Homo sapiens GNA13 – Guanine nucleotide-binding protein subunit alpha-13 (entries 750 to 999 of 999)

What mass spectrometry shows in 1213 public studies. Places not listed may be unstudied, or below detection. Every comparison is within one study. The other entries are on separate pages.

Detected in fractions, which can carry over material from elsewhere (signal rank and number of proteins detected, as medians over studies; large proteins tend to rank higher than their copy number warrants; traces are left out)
K562 cells, lysosomes	rank 390 of 3700 (1 study)
COLO 205 cells, extracellular vesicles	rank 300 of 2100 (1 study)
myeloma cell lines, cell surface	rank 190 of 850 (1 study)
Kelly cells, plasma membrane	rank 380 of 3400 (1 study)
glioma cells, extracellular vesicles	rank 210 of 980 (1 study)
A3.01 cells, extracellular vesicles	rank 180 of 770 (1 study)
T128 cells, cell surface	rank 350 of 2800 (1 study)
platelets, extracellular vesicles	rank 190 of 810 (1 study)
NCCIT cells, membranes	rank 400 of 3400 (1 study)
OVCAR-8 cells, cell surface	rank 260 of 1300 (1 study)
MDA-MB-231 cells, extracellular vesicles	rank 270 of 1500 (6 studies, 130 to 490)
blood plasma, depleted of abundant proteins	rank 430 of 3500 (2 studies, 400 to 470)
MCF7 cells, extracellular vesicles	rank 260 of 1200 (2 studies, 100 to 410)
ascites, extracellular vesicles	rank 400 of 2900 (1 study)
Caco-2 cells, extracellular vesicles	rank 300 of 1700 (1 study)
HEK293 cells, chromatin	rank 500 of 4500 (1 study)
cardiac progenitor cells, extracellular vesicles	rank 270 of 1300 (1 study)
Ewing sarcoma xenograft tumors, plasma membrane (Homo sapiens with Mus musculus)	rank 330 of 1800 (1 study)
glioblastoma cells, mitochondria-associated membranes	rank 670 of 7500 (1 study)
glomerulus, cellular fraction	rank 370 of 2300 (1 study)
C91/PL cells, virions (Homo sapiens with Human T-lymphotropic virus 1)	rank 370 of 2100 (1 study)
HEK293T cells, microsomes	rank 660 of 6400 (1 study)
cerebral cortex, synaptoneurosomes	rank 620 of 5400 (1 study)
HCT116 cells, extracellular vesicles	rank 370 of 1800 (1 study)
appendix, lysosome-enriched fraction	rank 400 of 2100 (1 study)
cerebral cortex, microvessels	rank 670 of 6100 (1 study)
regulatory T cells, extracellular vesicles	rank 250 of 840 (1 study)
virions (Human betaherpesvirus 5 with Homo sapiens)	rank 470 of 2800 (1 study)
HT-29 cells, extracellular vesicles	rank 440 of 2300 (1 study)
brain, extracellular vesicles	rank 450 of 2400 (2 studies, 58 to 850)
retinal pigment epithelium, mitochondria-enriched fraction	rank 600 of 4100 (1 study)
cingulate gyrus, sarkosyl-insoluble fraction	rank 310 of 1100 (1 study)
amniotic fluid, extracellular vesicles	rank 560 of 3400 (3 studies, 320 to 1000)
iPSC-derived astrocytes, extracellular vesicles	rank 580 of 3600 (1 study)
angular gyrus, sarkosyl-insoluble fraction	rank 840 of 7500 (1 study)
KE-37 cells, centrosomes	rank 540 of 3000 (1 study)
iPSC-derived astrocytes, extracellular vesicles (Homo sapiens with JC polyomavirus)	rank 590 of 3600 (1 study)
myoblasts, membranes	rank 540 of 3000 (1 study)
ARPE-19 cells, late endosomes	rank 490 of 2400 (1 study)
AMO-1 cells, cell surface	rank 480 of 2200 (1 study)
brain microvessels, microvessels	rank 420 of 1600 (1 study)
ARPE-19 cells, extracellular vesicles	rank 430 of 1700 (1 study)
HEK293 cells, culture medium	rank 530 of 2500 (1 study)
HEK293T cells, extracellular vesicles	rank 530 of 2300 (4 studies, 320 to 730)
SH-SY5Y cells, mitochondria	rank 600 of 3000 (1 study)
HEK293 cells, mitochondria	rank 830 of 5200 (4 studies, 530 to 1000)
HIPEC cells, extracellular vesicles	rank 560 of 2200 (1 study)
HIPEC cells, extracellular vesicles (Homo sapiens with Human betaherpesvirus 5)	rank 580 of 2300 (1 study)
fetal cortex cerebroids, insoluble extracellular matrix fraction	rank 610 of 2500 (1 study)
lung, extracellular vesicles	rank 530 of 1800 (1 study)
RPMI 8226 cells, cell surface	rank 520 of 1700 (1 study)
SUP-B15 cells, cell surface	rank 600 of 2300 (1 study)
kidney tubulointerstitium, cellular fraction	rank 560 of 2000 (1 study)
U2OS cells, mitochondrial membranes	rank 770 of 3600 (1 study)
engineered vascular tissue, ECM-enriched extract (guanidine)	rank 1100 of 7800 (1 study)
HEK293T cells, REEP5-positive ER membrane vesicles	rank 810 of 3700 (1 study)
K562 cells, mitochondria insoluble fraction	rank 700 of 2700 (1 study)
DOK cells, migrasomes	rank 670 of 2300 (1 study)
brain microvascular endothelial cells, extracellular vesicles	rank 760 of 2900 (1 study)
N/TERT keratinocytes, cell surface	rank 750 of 2800 (1 study)
MRC-5 cells, membranes	rank 760 of 2800 (1 study)
engineered vascular tissue, soluble extract	rank 1400 of 8100 (1 study)
hippocampus, RIPA buffer extract	rank 990 of 4200 (1 study)
fibroblasts, organelles	rank 1300 of 6700 (1 study)
kidney organoids, cellular fraction	rank 1000 of 4100 (1 study)
angular gyrus, Sarkosyl-soluble fraction	rank 1100 of 4000 (1 study)
rhabdomyosarcoma cells, membranes	rank 1100 of 4500 (1 study)
fibroblasts, organelles (Homo sapiens with Murine respirovirus)	rank 1400 of 6700 (1 study)
vascular smooth muscle cells, extracellular vesicles	rank 1100 of 3900 (1 study)
PC-3 cells, membranes	rank 1300 of 4600 (1 study)
IMR-90 cells, soluble fraction	rank 2000 of 7100 (1 study)

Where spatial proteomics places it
plasma membrane	U2OS cells, Flp-In 293 cells, MRC-5 cells, fibroblasts, HFFF2 cells, HCC827 cells, NCI-H322 cells, U251 cells, liver, HEK293 cells, SGBS adipocytes, SGBS preadipocytes, iNeurons, CFBE41o- cells, A549 cells

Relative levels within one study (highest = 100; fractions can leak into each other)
hCMEC/D3 cells plasma membrane 100, HBMEC/ciB cells plasma membrane 74, hCMEC/D3 cells crude membranes 48, HBMEC/ciB cells crude membranes 34
MCF7 cells 100, SK-BR-3 cells 89, BT-549 cells 66, HCC1954 cells 65, down to LCC2 cells 38
MCF7 cells 100, MDA-MB-157 cells 75, HCC1419 cells 61, BT-20 cells 45, down to T47D cells 22
MDA-MB-453 cells 100, HCC2157 cells 69, HCC1599 cells 56, MDA-MB-231 cells 52, down to SUM185PE cells 26
Kupffer cells 100, hepatic stellate cells 52, liver sinusoidal endothelial cells 40, hepatocytes 22
RKO cells 100, induced pluripotent stem cells 75, HT-29 cells 45
A-498 cells 100, Caki-2 cells 27, Caki-1 cells 18, ECRF24 cells 8, down to ACHN cells 7
SUP-B15 cells cell surface 100, REH cells cell surface 99, TOM-1 cells cell surface 48, RS4;11 cells cell surface 44, down to EBV B lymphoblastoid cells cell surface 8
ME-1 cells 100, OCI-AML3 cells 85, Mono-Mac-6 cells 85, MM6 cells 84, down to OCI-AML2 cells 35
SH-4 cells 100, SK-MEL-3 cells 65, G-361 cells 60, RPMI-7951 cells 44, down to SK-MEL-1 cells 14
ALL-PO cells 100, NALL-1 cells 96, ALL-SIL cells 74, REH cells 71, down to MN-60 cells 30
MDA-MB-453 cells extracellular vesicles 100, MCF7 cells extracellular vesicles 80, ZR-75 cells extracellular vesicles 47, MDA-MB-231 cells extracellular vesicles 31
TT cells 100, COR-L24 cells 71, SU.86.86 cells 51, KYSE-270 cells 41
Caco-2 cells membranes 100, SK-BR-3 cells membranes 45, PNT2 cells membranes 19
fractions of trophectoderm stem cells: extracellular vesicles 100, whole 1
SK-N-AS cells 100, Jurkat cells 64, HEK293T cells 56, CAL-33 cells 39
HuH-1 cells 100, SNU-387 cells 91, Huh7 cells 70, HuH-6 cells 61, down to SNU-182 cells 34
MCF7 cells 100, LPS141 cells 50, SK-MEL-2 cells 37, Jurkat cells 33, down to NCI-H2030 cells 18
Panc 10.05 cells 100, AsPC-1 cells 90, HPAC cells 82, SW1990 cells 75, down to MIA PaCa-2 cells 42
U2OS cells 100, HepG2 cells 82, GAMG cells 62, MCF7 cells 60, down to LNCaP cells 2
HuH-1 cells 100, SNU-387 cells 90, Huh7 cells 70, Huh-6 cells 61, down to SNU-182 cells 34
NCI-H1975 cells culture medium 100, NCI-H1437 cells culture medium 63, NCI-H23 cells culture medium 33
GIN31 cells 100, GIN8 cells 60, astrocytes 34, GIN28 cells 33
JHOC-5 cells 100, SK-OV-3 cells 53, IGROV1 cells 49, CaOV3 cells 33, down to A2780 cells 18
NOMO-1 cells 100, MOLM-16 cells 56, K562 cells 43
fractions of HEK293T cells: microsomes 100, REEP5-positive ER membrane vesicles 60, whole 46

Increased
human 22Rv1 prostate cancer cells | PeS-9 (4 µM, 4 h) vs DMSO vehicle | 1.8-fold (n=3)
human ASC/TERT1 adipose-derived mesenchymal stem cells carrying an empty vector | osteogenic induction for 14 days vs growth medium (day 0), mock control cells | 2.5-fold (n=3)
primary human brain microvascular endothelial cells | paraquat (100 µM, 24 h) vs untreated | 2.2-fold (n=3)
human cerebral organoids derived from stem cells | day 70 vs day 0 of differentiation | 1.3-fold (n=4)
differentiated epithelial cells of human colon organoids grown in vitro vs stem cells of human colon organoids grown in vitro | differentiated cells vs stem cells | 1.8-fold (n=3)
10-week cortical organoids differentiated from human induced pluripotent stem cells vs human induced pluripotent stem cells (UCLiOO017-A-1 line) | cortical organoids (IDMA medium) vs undifferentiated iPSCs | 1.6-fold (n=3)
10-week cortical organoids differentiated from human induced pluripotent stem cells vs human induced pluripotent stem cells (UCLiOO017-A-1 line) | cortical organoids (BrainPhys medium) vs undifferentiated iPSCs | 1.7-fold (n=3)
cultured human cells | STM METTL3 inhibitor vs DMSO | 1.5-fold (n=4)
laser-capture microdissected dentate gyrus of human hippocampus | semantic dementia vs non-demented controls | 1.5-fold (n=15)
human neural stem cells differentiated in culture for 14 days vs human neural stem cells in culture | 14 days of differentiation (PBS) vs undifferentiated | 1.6-fold (n=3)
human neocortex-derived neuroepithelial stem cell cultures | 60 days of differentiation vs undifferentiated stem cells | 2.3-fold (n=3)
human neocortex-derived neuroepithelial stem cell cultures | 90 days of differentiation vs undifferentiated stem cells | 2.3-fold (n=3)
human neocortex-derived neuroepithelial stem cell cultures | 120 days of differentiation vs undifferentiated stem cells | 2.5-fold (n=2)
esophageal biopsies from humans | Barrett's esophagus vs normal esophagus | 2.4-fold (n=5)
human HCC827 lung adenocarcinoma cells | gefitinib-resistant HCC827/GR vs parental HCC827 | 1.8-fold (n=3)
human HEK293 Flp-In T-REx cells | ATP5MG-tFT vs ILE-Deg-tFT expression | 1.7-fold (n=4)
human HEK293T cells | MG132 vs DMSO in cysteine-free medium | 3.9-fold (n=4)
human HEK293T cells | MLN4924 vs DMSO in cysteine-free medium | 3-fold (n=4)
human HFFF-TERT telomerase-immortalised foreskin fibroblasts | MVA infection with cytosine arabinoside (18 h) vs mock-infected | 1.4-fold (n=2)
human HT-1080 fibrosarcoma cells | miR-940 overexpression vs control pre-miR transfection | 2.9-fold (n=4)
human HT-1080 fibrosarcoma cells | RSL3 vs vehicle (DMSO) | 1.3-fold (n=3)
human imBMEP-A immortalized bone marrow erythroid progenitor cells | day 7 vs day 0 of differentiation | 1.8-fold (n=8)
human IMR-32 neuroblastoma cells stably transduced with shRNA lentivirus | PHLDA1 silencing vs control shRNA | 1.7-fold (n=5)
proliferative early-passage human IMR90 lung fibroblasts | serum starvation (0.01% FBS, 1 day) vs complete medium | 2.2-fold (n=3)
human hiPSC-derived Ngn2-induced neurons vs human hiPSCs | Ngn2-induced neurons (18 days) vs hiPSCs | 5.7-fold (n=2)
H9 human embryonic stem cells differentiating into induced neurons by NGN2 induction | day 8 vs day 0 of neuronal differentiation | 1.4-fold (n=2)
H9 human embryonic stem cells differentiating into induced neurons by NGN2 induction | day 10 vs day 0 of neuronal differentiation | 1.6-fold (n=2)
H9 human embryonic stem cells differentiating into induced neurons by NGN2 induction | day 12 vs day 0 of neuronal differentiation | 1.7-fold (n=2)
human iPSC-derived NGN2-induced glial-free excitatory neurons (igNeurons) differentiated from iPSCs | day 40 neurons vs undifferentiated iPSCs | 1.6-fold (n=3)
human iPSC-derived cells carrying doxycycline-inducible NGN2, cultured feeder-free | day 7 of neuronal induction vs undifferentiated iPSCs | 2-fold (n=3)
human iPSC-derived cells carrying doxycycline-inducible NGN2, cultured feeder-free | day 14 of neuronal induction vs undifferentiated iPSCs | 2.3-fold (n=3)
human KOLF2.1J iPSCs differentiated into neurons in culture | day 7 of neuronal differentiation vs undifferentiated iPSCs | 2.8-fold (n=5)
human KOLF2.1J iPSCs differentiated into neurons in culture | day 10 of neuronal differentiation vs undifferentiated iPSCs | 2.2-fold (n=5)
human KOLF2.1J iPSCs differentiated into neurons in culture | day 14 of neuronal differentiation vs undifferentiated iPSCs | 2.2-fold (n=5)
human KOLF2.1J iPSCs differentiated into neurons in culture | day 21 of neuronal differentiation vs undifferentiated iPSCs | 2.5-fold (n=5)
human KOLF2.1J iPSCs differentiated into neurons in culture | day 28 of neuronal differentiation vs undifferentiated iPSCs | 2.7-fold (n=5)
human NGN3-inducible iPSC-derived neurons (NGN3m line) differentiated in culture | day 5 vs day 0 of doxycycline-induced NGN3 differentiation | 2.7-fold (n=3)
human NGN3-inducible iPSC-derived neurons (NGN3m line) differentiated in culture | day 5 vs day 3 of doxycycline-induced NGN3 differentiation | 2.7-fold (n=3)
human Ff-I01 iPSCs differentiated into hepatocyte-like cells in 2D culture | day 4 of differentiation vs day 0 iPSCs | 1.7-fold (n=2)
human Ff-I01 iPSCs differentiated into hepatocyte-like cells in 2D culture | day 7 of differentiation vs day 0 iPSCs | 3.2-fold (n=3)
human Ff-I01 iPSCs differentiated into hepatocyte-like cells in 2D culture | day 9 of differentiation vs day 0 iPSCs | 3.4-fold (n=3)
human Ff-I01 iPSCs differentiated into hepatocyte-like cells in 2D culture | day 11 of differentiation vs day 0 iPSCs | 3-fold (n=3); this study has 3 more such comparisons
human jejunal enteroids derived from adult stem cells | basal-out suspension culture vs Matrigel culture, both in differentiation medium for 6 days | 1.7-fold (n=4)
lysosomes isolated by Lyso-IP from human K562 CRISPRi cells (total lysosomal extract) | MYLIP knockdown vs non-targeting control | 1.5-fold (n=3)
immortalized human KM155C25 skeletal muscle satellite cells | differentiation day 1 (24 h) vs proliferating myoblasts (day -1) | 1.3-fold (n=3)
immortalized human KM155C25 skeletal muscle satellite cells | differentiation day 3 (72 h) vs proliferating myoblasts (day -1) | 1.3-fold (n=3)
immortalized human KM155C25 skeletal muscle satellite cells | differentiation day 4 (96 h) vs proliferating myoblasts (day -1) | 1.4-fold (n=3)
formalin-fixed paraffin-embedded liver tissue from patients with hepatocellular carcinoma | lymphocyte-rich hepatocellular carcinoma vs adjacent normal tissue | 1.9-fold (n=13)
human LUHMES cells differentiated towards neurons in culture | day 15 of differentiation vs day 0, wild type | 3.2-fold (n=3)
monocyte-derived myeloid cells from healthy human blood donors vs monocytes from healthy human blood donors | M1 macrophages vs monocytes | 3.5-fold (n=3)
monocyte-derived myeloid cells from healthy human blood donors vs monocytes from healthy human blood donors | M2 macrophages vs monocytes | 2.1-fold (n=3)
human MDA-MB-231 triple-negative breast cancer cells | cisplatin-resistant vs cisplatin-sensitive | 1.5-fold (n=3)
human MDA-MB-231 breast cancer cells vs human MCF-10A breast epithelial cells | MDA-MB-231 triple-negative breast cancer cells vs non-tumorigenic MCF-10A cells | 1.5-fold (n=9)
human MDA-MB-231BR breast cancer cells | Plasmax vs DMEM culture medium | quantified only in Plasmax (n=3)
human MDA-MB-435 cells | CPYPP (10 µM, 24 h) vs untreated | 1.8-fold (n=2)
human PANC-1 pancreatic cancer cells | RMC-7977 (168 h) vs DMSO | 1.6-fold (n=3)
pancreatic cells differentiated in vitro from human embryonic stem cell line HUES8 | day 59 duct-like organoids vs day 13 pancreatic progenitors | 1.5-fold (n=3)
human ReNcell neural stem cells differentiated into neurons | day 3 vs day 0 of neuronal induction, 2D culture | 1.5-fold (n=2)
human ReNcell neural stem cells differentiated into neurons | day 8 vs day 0 of neuronal induction, 2D culture | 1.9-fold (n=2)
human ReNcell neural stem cells differentiated into neurons | day 18 vs day 0 of neuronal induction, 2D culture | 1.8-fold (n=2)
human ReNcell neural stem cells differentiated into neurons | day 3 vs day 0 of neuronal induction, 3D culture | 1.6-fold (n=2); this study has 2 more such comparisons
human SH-SY5Y neuroblastoma cells | differentiated vs undifferentiated, wild type | 1.6-fold (n=3)
human SH-SY5Y neuroblastoma cells | FT671 vs DMSO, undifferentiated | 1.6-fold (n=3)
human SH-SY5Y neuroblastoma cells | retinoic acid in 10% FBS for 6 days vs undifferentiated | 1.6-fold (n=3)
skin tape strips from adults with moderate-to-severe atopic dermatitis, abrocitinib arm | abrocitinib 4 weeks vs before treatment, lesional skin | 2-fold (n=11)
human SW620 colorectal adenocarcinoma cells vs human SW480 colorectal adenocarcinoma cells | SW620 vs SW480 cells | 1.7-fold (n=3)
laser-microdissected grey matter of temporal cortex from human post-mortem brain | semantic dementia vs non-demented controls | 2.1-fold (n=22)
culture supernatant of human THP-1 cells | TNF plus cycloheximide (4 h) vs before treatment | 5.8-fold (n=4)
culture supernatant of human THP-1 cells | TNF plus cycloheximide (24 h) vs before treatment | 2-fold (n=4)
PMA-differentiated human THP-1 macrophages | MVA infection (12 h) vs mock-infected (12 h) | 1.3-fold (n=2)
PMA-differentiated human THP-1 macrophages vs human THP-1 cells | PMA-differentiated M0 macrophages vs undifferentiated THP-1 monocytes | 1.8-fold (n=3)
human U1 promonocytic cells latently infected with HIV-1 | prostratin vs untreated | 1.4-fold (n=3)
human U937 promonocytic cells | prostratin vs untreated | 1.3-fold (n=3)
human U937 promonocytic cells | DON vs untreated | 1.4-fold (n=3)
human U937 promonocytic cells | DON plus prostratin vs untreated | 1.5-fold (n=3)

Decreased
human 22Rv1 prostate cancer cells vs human RWPE-1 benign prostate epithelial cells | 22Rv1 prostate cancer cells vs benign RWPE-1 cells, both in MEM | 1.5-fold (n=3)
primary B cells isolated from human peripheral blood and cultured | EBV infection (2 days) vs uninfected | 2.1-fold (n=3)
primary B cells isolated from human peripheral blood and cultured | EBV infection (4 days) vs uninfected | 3.8-fold (n=3)
primary B cells isolated from human peripheral blood and cultured | EBV infection (7 days) vs uninfected | 5.2-fold (n=3)
primary B cells isolated from human peripheral blood and cultured | EBV infection (14 days) vs uninfected | 5.1-fold (n=3)
primary B cells isolated from human peripheral blood and cultured | EBV infection (28 days) vs uninfected | 4.2-fold (n=3)
human CHLA-25 Ewing sarcoma cells with doxycycline-inducible EWSR1-ERG shRNA | doxycycline-induced EWSR1-ERG knockdown vs untreated | 1.8-fold (n=3)
primary chronic lymphocytic leukemia B cells from peripheral blood of patients, cultured ex vivo | 48 h after BCR stimulation vs before stimulation | 1.6-fold (n=6)
primary chronic lymphocytic leukemia B cells from peripheral blood of patients, cultured ex vivo | 96 h after BCR stimulation vs before stimulation | 1.5-fold (n=6)
extracellular vesicles isolated from the interstitium of human colon tissue | colon tumour vs non-tumour mucosa | 1.9-fold (n=10)
colon tissue of patients with metastatic colorectal cancer | primary colorectal carcinoma vs normal adjacent mucosa | 3.8-fold (n=4)
colon tissue from colorectal cancer patients | colorectal cancer tumor vs adjacent normal tissue | 1.6-fold (n=45)
embryoid bodies differentiated from human hi12 iPSCs vs human hi12 induced pluripotent stem cells | embryoid bodies vs iPSCs | 1.3-fold (n=3)
human HCT116 colorectal cancer cells | CSC-enriched spheroids in serum-free 3D culture vs adherent parental cells in serum-containing medium | 30-fold (n=3)
lysosomes purified from human HEK293T cells | LYSET knockout vs wild type | 2.2-fold (n=3)
human HEK293T cells | MARCHF6 knockout vs non-targeting control | 1.5-fold (n=3)
human induced pluripotent stem cells undergoing hepatogenic differentiation | day 12 of hepatogenic differentiation vs day 0 undifferentiated | 1.9-fold (n=4)
cell surface of human HF-TERT fibroblasts infected with HCMV for 72 h | HCMV lacking UL148 and UL148D vs wild-type HCMV | 1.7-fold (n=2)
proliferative early-passage human IMR90 lung fibroblasts | DMAG-17 (3 days) vs untreated | 1.5-fold (n=3)
human induced pluripotent stem cells 201B7 vs human dermal fibroblasts HDF1388 in culture | iPSC 201B7 vs parental dermal fibroblasts | 2.5-fold (n=3)
human iPSC-derived cardiomyocytes | day 60 vs day 5 of maturation, cTnC D65A mutant | 5.3-fold (n=3)
human K029A melanoma cells | chronic BRAF-inhibitor resistant vs parental, both DMSO-treated | 2.1-fold (n=3)
human KGN granulosa tumor cells | PUM2 siRNA vs non-targeting siRNA | 2.1-fold (n=3)
liver tissue of patients with metastatic colorectal cancer vs colon tissue of patients with metastatic colorectal cancer | liver metastasis vs normal adjacent colon mucosa | 2.9-fold (n=4)
human LNCaP prostate cancer cells vs human RWPE-1 benign prostate epithelial cells | LNCaP prostate cancer cells vs benign RWPE-1 cells, both in MEM | 11-fold (n=3)
human LNCaP cells | compound T (48 h) vs DMSO | 2.4-fold (n=3)
lung tissue biopsies from adult patients | idiopathic pulmonary fibrosis vs control | 1.5-fold (n=11)
CD14+ monocytes purified from human peripheral blood and cultured 4 h in RPMI with 5% FCS | LPS (100 ng/ml, 4 h) vs unstimulated | 3.7-fold (n=5)
human MRC-5 lung fibroblast cells | baicalein vs control, both stimulated with TGF-β1 | 1.7-fold (n=3)
human PC-3 prostate cancer cells | long-term zinc treatment vs untreated | 1.5-fold (n=3)
laser-microdissected cells from formalin-fixed prostate tissue of a patient with signet ring cell carcinoma | signet ring carcinoma cells vs non-cancerous epithelial cells | 2.1-fold (n=3)
human induced pluripotent stem cell-derived retinal pigment epithelium monolayers | 12 h after enzymatic dissociation vs undissociated monolayer | 1.4-fold (n=3)
human induced pluripotent stem cell-derived retinal pigment epithelium monolayers | 48 h after enzymatic dissociation vs undissociated monolayer | 1.8-fold (n=3)
in vitro stimulated primary human T cells | chronic vs acute stimulation at day 8 | 2.1-fold (n=3)

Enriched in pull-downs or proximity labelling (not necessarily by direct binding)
anti-FLAG pull-downs from human 293FT cells | FLAG-SPSB1 pull-down vs empty vector pull-down | 12-fold (n=4)
anti-HA pull-downs from human A549 cells expressing HA-tagged viral proteins | HA-SARS-CoV-2 ORF3 pull-down vs control pull-down | 3.8-fold (n=4)
streptavidin pull-downs of biotinylated proteins from human HEK293 cells | APEX2-CFTR WT pull-down vs non-transfected cells | 3.5-fold (n=3)
anti-FLAG pull-downs from human HEK-293 cells | MAGOH-Δ37 pull-down vs anti-FLAG control | quantified only in MAGOH-Δ37 (n=3)
pull-downs with recombinant K57A-Rlig1 from lysates of human HEK293 Rlig1-knockout cells vs pull-downs with beads alone from lysates of human HEK293 Rlig1-knockout cells | K57A-Rlig1 pull-down vs bead control, menadione-treated cells | 3-fold (n=3)
acyl-biotin exchange pull-downs from human HEK293T cells | with hydroxylamine vs without hydroxylamine | 99-fold (n=2)
RNA-binding protein pull-downs from human Jurkat T cells co-incubated with EVs from RBE cells | EV RNA-tagged pull-down vs control, 5 h co-incubation | 4.1-fold (n=3)
StcE E447D mucin pull-downs from human K562 leukemia cell lysate vs human K562 leukemia cell lysate | StcE E447D pull-down vs unenriched lysate | 8.6-fold (n=3)
anti-galectin-9 immunoprecipitates from human monocyte-derived dendritic cells vs anti-IgG isotype control immunoprecipitates from human monocyte-derived dendritic cells | galectin-9 IP vs isotype IgG IP | 5.3-fold (n=3)
surface-biotinylated proteins from human U-87 MG glioblastoma cells | biotin-labelled surface pull-down vs no-biotin control | quantified only in U87 biotin (n=3)

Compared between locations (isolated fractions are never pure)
Homo sapiens | embryonal carcinoma cells vs foreskin fibroblasts | 1.9-fold lower (n=3)
extracellular vesicles isolated by density gradient from postmortem brain tissue of individuals with Alzheimer's disease | density fraction 4 (endo-lysosomal-enriched EVs) vs fraction 1 (plasma membrane-enriched EVs) | 2.4-fold higher (n=8)
archival FFPE triple-negative breast cancer tissue, laser-microdissected cellular neighborhoods | immune-enriched vs tumor-enriched cellular neighborhood | 3-fold higher (n=4)
Homo sapiens cardiac progenitor cells extracellular vesicles | P1 subpopulation vs unfractionated bulk sEVs | 2.8-fold higher (n=4)
small extracellular vesicles from human cardiac progenitor cell cultures, SEC-separated | P1 vs P2 subpopulation | 3.3-fold higher (n=4)
Homo sapiens CD4+ T cells | membrane/organelle fraction vs cytosol, resting cells | 3.2-fold higher (n=3)
conditioned medium of human DiFi colorectal cancer cells grown in a 3D hollow-fiber bioreactor | heavy EVs vs small EVs | 4.3-fold lower (n=4)
conditioned medium of human DiFi colorectal cancer cells grown in a 3D hollow-fiber bioreactor | non-vesicular fraction vs small EVs | quantified only in Small EVs (n=4)
Homo sapiens HBMEC/ciB cells | plasma membrane vs crude membrane in HBMEC/ciB cells | 2.1-fold higher (n=3)
Homo sapiens hCMEC/D3 cells | plasma membrane vs crude membrane in hCMEC/D3 cells | 2-fold higher (n=3)
human HEK293T cells expressing cleavable epitope-tagged REEP5 | microsomes vs cell lysate | 1.9-fold higher (n=3)
Homo sapiens | HT-29 cells vs iPSCs | 1.6-fold lower (n=3)
Homo sapiens iPSC-derived cortical neurons | neurites vs somata, wild-type ZNF804A | 1.6-fold higher (n=5)
extracellular vesicles from conditioned medium of human Jurkat cells | 30,000 g pellet vs 10,000 g pellet | 1.6-fold higher (n=3)
extracellular vesicles from conditioned medium of human Jurkat cells | 100,000 g pellet vs 10,000 g pellet | 2.2-fold higher (n=3)
sorted cells of the IDH1-mutant astrocytoma-derived line LGG275 after growth factor withdrawal | CD44-negative GLAST-negative oligodendrocyte-like cells vs CD44-positive GLAST-positive astrocyte-like cells | 1.6-fold lower (n=3)
Homo sapiens | low-density vs normal-density neutrophils, both from G-CSF-treated donors | 4.6-fold lower (n=6)
Homo sapiens | low-density vs normal-density neutrophils, both after surgery | 2.9-fold lower (n=4)
Homo sapiens | MCF-7 vs HEK293 cells | 2.3-fold higher (n=3)
Homo sapiens extracellular vesicles | MDA-MB-231 exosomes vs MCF7 exosomes | 2.6-fold lower (n=4)
Homo sapiens | PC3 vs 22RV1 cells, both vehicle controls in full medium | 1.9-fold higher (n=2)
Homo sapiens | RKO cells vs iPSCs | 1.3-fold higher (n=3)
Homo sapiens cell surface | RS4;11 B-ALL cells vs EBV B lymphoblastoid cells | 5.3-fold higher (n=3)
Homo sapiens | skull vs pelvis | 1.7-fold lower (n=15)
human SW480 colorectal cancer cells | small extracellular vesicles vs cell lysate | 100-fold higher (n=3)
human SW480 colorectal cancer cells | large extracellular vesicles vs cell lysate | 120-fold higher (n=3)
human SW480 colorectal cancer cells | small membrane-bound remnants vs cell lysate | 26-fold higher (n=3)
human SW620 colorectal cancer cells | small extracellular vesicles vs cell lysate | 96-fold higher (n=3)
human SW620 colorectal cancer cells | large extracellular vesicles vs cell lysate | 110-fold higher (n=3)
human SW620 colorectal cancer cells | small membrane-bound remnants vs cell lysate | 39-fold higher (n=3)
Homo sapiens | fibroblast-like synoviocytes vs mesenchymal stromal cells | 1.5-fold higher (n=5)
Homo sapiens trophectoderm stem cells | extracellular vesicles vs whole cell lysate | 80-fold higher (n=6)
laser-microdissected formalin-fixed post-mortem human brain tissue | white matter vs cortex in control brain | 3-fold higher (n=3)